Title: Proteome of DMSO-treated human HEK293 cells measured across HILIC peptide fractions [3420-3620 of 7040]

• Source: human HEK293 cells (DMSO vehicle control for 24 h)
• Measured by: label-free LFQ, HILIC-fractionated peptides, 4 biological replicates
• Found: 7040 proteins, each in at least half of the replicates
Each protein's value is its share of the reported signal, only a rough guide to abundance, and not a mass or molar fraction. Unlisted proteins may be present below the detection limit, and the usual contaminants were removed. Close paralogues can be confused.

PRPF18: 31 ppm; PANK4: 31 ppm; CFAP298: 31 ppm; MED16: 31 ppm; TIMM17A: 31 ppm; NDE1: 31 ppm; GHITM: 31 ppm; TRAFD1: 31 ppm; SMAD5: 31 ppm.
NQO2: 31 ppm; KYAT1: 31 ppm; SMAD2: 31 ppm; SP3: 31 ppm; GSTM3: 30 ppm; TPM1: 30 ppm; C5orf22: 30 ppm; MRTFB: 30 ppm; SYNE2: 30 ppm.
TM9SF2: 30 ppm; MECP2: 30 ppm; MED23: 30 ppm; SLC29A1: 30 ppm; HSDL1: 30 ppm; ATP11C: 30 ppm; KANSL1: 30 ppm; KMT2B: 30 ppm; EXOSC2: 30 ppm.
GEMIN2: 30 ppm; PPFIA1: 30 ppm; ABI2: 30 ppm; RTL8C: 30 ppm; MTHFS: 30 ppm; HOXA5: 30 ppm; ARFGAP3: 30 ppm; BBS7: 30 ppm; COQ7: 30 ppm.
CLIP1: 30 ppm; RBBP5: 30 ppm; MORC3: 30 ppm; CDKN2C: 30 ppm; HERC2: 30 ppm; PHF14: 30 ppm; STOM: 30 ppm; DAD1: 30 ppm; ELP4: 30 ppm.
R3HDM1: 30 ppm; ORC6: 30 ppm; CD47: 30 ppm; APOBEC3C: 30 ppm; CDC16: 30 ppm; TBC1D2B: 30 ppm; PUM2: 30 ppm; HPCAL1/HPCA: 30 ppm; FNTA: 30 ppm.
GPR50: 30 ppm; SERF2: 30 ppm; IKBKG: 30 ppm; TMEM177: 30 ppm; ATG16L1: 30 ppm; MICU2: 30 ppm; RPP38: 30 ppm; HIGD2A: 30 ppm; TMEM201: 30 ppm.
RALB: 30 ppm; GINS2: 30 ppm; GALNT7: 30 ppm; STX5: 30 ppm; CCDC134: 30 ppm; POGLUT3: 30 ppm; ANAPC1: 30 ppm; ABLIM1: 29 ppm; GOLGA2: 29 ppm.
IMP4: 29 ppm; PRKCD: 29 ppm; NUBP2: 29 ppm; ZMYM3: 29 ppm; PAK1: 29 ppm; EMC8: 29 ppm; PPP2R5E: 29 ppm; SNTB2: 29 ppm; RETSAT: 29 ppm.
FER: 29 ppm; MEAF6: 29 ppm; SAMD4B: 29 ppm; SPOUT1: 29 ppm; BCL10: 29 ppm; MBD3: 29 ppm; OSBPL3: 29 ppm; MT-ND1: 29 ppm; ZCCHC9: 29 ppm.
XPO4: 29 ppm; GINS3: 29 ppm; ROCK1: 29 ppm; BCL7A: 29 ppm; AKAP13: 29 ppm; BCOR: 29 ppm; ERGIC3: 29 ppm; TOX4: 29 ppm; HSF1: 29 ppm.
GOSR1: 29 ppm; SSU72: 29 ppm; RPIA: 29 ppm; DDAH2: 29 ppm; PLCG1: 29 ppm; OSBPL2: 29 ppm; SNAP23: 29 ppm; NEFH: 29 ppm; SFT2D3: 29 ppm.
SYNGR2: 29 ppm; DBT: 29 ppm; ACAP2: 29 ppm; SLC35B2: 29 ppm; TMEM256: 29 ppm; MICOS13: 29 ppm; LENG1: 29 ppm; MRGBP: 29 ppm; RCOR1: 29 ppm.
MVD: 29 ppm; METTL1: 29 ppm; SOX3: 29 ppm; BCL2L13: 29 ppm; UBA5: 29 ppm; CCNH: 29 ppm; COG1: 29 ppm; PALS1: 29 ppm; MED18: 29 ppm.
ATP6V0C: 29 ppm; CTNNAL1: 29 ppm; ATP6AP2: 29 ppm; SASS6: 29 ppm; TDP2: 29 ppm; WDR45B: 29 ppm; TERF2: 28 ppm; RNF126: 28 ppm; RPF1: 28 ppm.
NPC2: 28 ppm; BARD1: 28 ppm; SETD7: 28 ppm; UBE4A: 28 ppm; FAM91A1: 28 ppm; WIZ: 28 ppm; NELFCD: 28 ppm; CCDC88A: 28 ppm; GNAQ: 28 ppm.
GJA1: 28 ppm; SCRN3: 28 ppm; AACS: 28 ppm; MED27: 28 ppm; KAT7: 28 ppm; ARHGEF2: 28 ppm; HEBP1: 28 ppm; ORMDL3: 28 ppm; FMC1: 28 ppm.
RNF113A: 28 ppm; GPX4: 28 ppm; NR2C2AP: 28 ppm; PSMG2: 28 ppm; DNAJC21: 28 ppm; UCKL1: 28 ppm; CFAP36: 28 ppm; PHC2: 28 ppm; CDK7: 28 ppm.
USP22: 28 ppm; UBN2: 28 ppm; OSBPL9: 28 ppm; RALGAPB: 28 ppm; NCDN: 28 ppm; SLC12A2: 28 ppm; SLAIN1: 28 ppm; UBE4B: 28 ppm; PMVK: 28 ppm.
KHDRBS3: 28 ppm; CLCC1: 28 ppm; MCM3AP: 28 ppm; ABHD10: 28 ppm; AAR2: 28 ppm; RSL24D1: 28 ppm; CDCA8: 28 ppm; GTPBP10: 28 ppm; HLTF: 28 ppm.
LSM14B: 28 ppm; NPTN: 28 ppm; PIR: 28 ppm; SDF2: 28 ppm; RBM7: 28 ppm; HOOK1: 28 ppm; CRELD2: 28 ppm; SEC11C: 28 ppm; PNKP: 28 ppm.
ZNF462: 28 ppm; PPP1R14C: 28 ppm; ARL15: 28 ppm; SFSWAP: 28 ppm; BMI1: 28 ppm; DERA: 28 ppm; ABT1: 28 ppm; CFAP20: 28 ppm; TMED1: 28 ppm.
FAM193A: 28 ppm; FARS2: 28 ppm; PDXK: 28 ppm.